**Gal galnac lectin subunit igl1 (igl1) in Entamoeba histolytica**

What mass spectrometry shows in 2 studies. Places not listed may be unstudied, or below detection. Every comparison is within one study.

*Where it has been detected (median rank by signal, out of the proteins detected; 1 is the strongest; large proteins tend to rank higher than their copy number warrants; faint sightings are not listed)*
cultured cells [#32 of 1800 (1 study)]
3D intestinal model (Homo sapiens with Entamoeba histolytica) [#160 of 1200 (1 study)]

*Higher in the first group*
Entamoeba histolytica infection vs uninfected — 3D intestinal tissue model of human colon — quantified only in infected (n=3)